## JEQ12_001909 (Collagen alpha-1(VI) chain), Ovis aries

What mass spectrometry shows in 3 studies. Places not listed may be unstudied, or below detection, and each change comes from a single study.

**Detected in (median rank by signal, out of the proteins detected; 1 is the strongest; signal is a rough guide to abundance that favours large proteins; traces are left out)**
• lymphatic muscle cells [rank 130 of 770 (1 study)]
• liver [rank 730 of 4800 (1 study)]

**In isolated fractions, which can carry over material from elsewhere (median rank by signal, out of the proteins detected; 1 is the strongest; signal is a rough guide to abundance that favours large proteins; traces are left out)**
• amniotic epithelial cells, culture medium [rank 53 of 2400 (1 study)]
• amniotic epithelial cells, microvesicle-depleted culture medium [rank 360 of 2100 (1 study)]